== PACRG Parkin coregulated gene protein, Homo sapiens ==

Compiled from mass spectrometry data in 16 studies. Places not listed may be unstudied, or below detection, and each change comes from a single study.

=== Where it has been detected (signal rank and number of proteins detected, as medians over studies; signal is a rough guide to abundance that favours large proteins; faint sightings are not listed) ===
- sperm [no. 470 of 2600 (9 studies, middle half 280 to 730)]
- bronchoalveolar lavage fluid [no. 860 of 4600 (1 study)]
- semen [no. 680 of 1800 (1 study)]
- nasal epithelium ALI culture [no. 1200 of 4300 (1 study)]
- nasal epithelium ALI culture (Homo sapiens with Severe acute respiratory syndrome coronavirus 2) [no. 1300 of 4300 (1 study)]
- small airway [no. 1000 of 2600 (1 study)]
- lung airway cells [no. 860 of 1500 (1 study)]
- air-liquid interface bronchial epithelial cultures (Homo sapiens with Rhinovirus C) [no. 1100 of 1900 (1 study)]
- honeycomb cyst airway [no. 2000 of 3500 (1 study)]

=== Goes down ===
- STIL vs FOXJ1-negative epithelium — laser-microdissected epithelial cells from human fallopian tube lesions and high-grade serous carcinoma — 2.5-fold (n=8)
- large cell carcinoma vs adenocarcinoma — early-stage non-small cell lung cancer tumours — 1.7-fold (n=22)

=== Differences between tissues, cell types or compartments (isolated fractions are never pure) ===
- FOXJ1-positive vs FOXJ1-negative epithelium — laser-microdissected epithelial cells from human fallopian tube lesions and high-grade serous carcinoma — 2.3-fold higher (n=25)